**Os01g0878900 – Os01g0878900 protein in Oryza sativa**

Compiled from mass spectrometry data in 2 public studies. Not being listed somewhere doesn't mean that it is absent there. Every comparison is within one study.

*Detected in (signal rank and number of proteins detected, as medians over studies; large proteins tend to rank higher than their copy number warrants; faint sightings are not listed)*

- shoot	no. 580 of 4300 (1 study)
- shoot (Oryza sativa with Rhizoctonia solani)	no. 720 of 4300 (1 study)
- seedling	no. 2800 of 4200 (1 study)